PF3D7_1475200, Helicase-associated domain-containing protein, Plasmodium falciparum [Q8IK86]

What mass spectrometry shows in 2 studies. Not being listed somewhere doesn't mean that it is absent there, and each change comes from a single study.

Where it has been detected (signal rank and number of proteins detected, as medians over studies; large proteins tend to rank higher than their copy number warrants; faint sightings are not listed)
- gametocytes: rank 2800 of 4700 (1 study)
- asexual blood stage (Plasmodium falciparum with Homo sapiens): rank 3600 of 5900 (1 study)

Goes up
- GID2 knockout vs wild type [Plasmodium falciparum parasites in cultured human red blood cells, whole cell lysate]: 1.9x (n=5)